# Sucrose synthase 2 (SUS2), Oryza sativa

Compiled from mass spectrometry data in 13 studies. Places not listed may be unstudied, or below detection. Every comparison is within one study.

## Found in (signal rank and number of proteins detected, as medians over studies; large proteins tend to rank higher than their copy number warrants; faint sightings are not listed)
- seed; no. 28 of 6000 (1 study)
- shoot (Oryza sativa with Rhizoctonia solani); no. 33 of 4300 (1 study)
- shoot; no. 34 of 4300 (1 study)
- seedling; no. 53 of 4200 (1 study)
- anther; no. 52 of 1700 (1 study)
- leaf; no. 210 of 4500 (8 studies, middle half 190 to 390)
- leaf (Oryza sativa with Magnaporthe oryzae); no. 160 of 2300 (1 study)
- leaf (Oryza sativa with Schizotetranychus oryzae); no. 220 of 510 (1 study)
- cultured cells; no. 1100 of 1900 (1 study)

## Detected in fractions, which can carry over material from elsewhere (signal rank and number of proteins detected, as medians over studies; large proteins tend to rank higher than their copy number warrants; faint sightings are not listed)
- mature grain, starch granules; no. 39 of 1200 (1 study)
- shoot, extracellular vesicles; no. 140 of 3900 (1 study)
- shoot, extracellular vesicles (Oryza sativa with Rhizoctonia solani); no. 160 of 3300 (1 study)

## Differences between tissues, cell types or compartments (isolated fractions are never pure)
- seed vs leaf — Oryza sativa — 1.8-fold higher (n=3)